**Danio rerio Large ribosomal subunit protein bL9m (mrpl9)**

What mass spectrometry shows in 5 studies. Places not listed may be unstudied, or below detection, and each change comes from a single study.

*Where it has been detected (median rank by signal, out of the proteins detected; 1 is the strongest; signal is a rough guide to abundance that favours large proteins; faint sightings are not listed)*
- eye — rank 1700 of 2700 (1 study)
- ventricle — rank 2500 of 5000 (1 study)
- liver — rank 2600 of 5200 (1 study)
- larval trunk — rank 2700 of 5700 (1 study)
- PAC2 cells — rank 3200 of 6400 (1 study)
- atrium — rank 3100 of 5300 (1 study)

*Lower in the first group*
- day 18 (early stationary phase) vs day 7 (mid-exponential phase), in zebrafish PAC2 embryonic cell line cultured cells: 1.7x (n=3)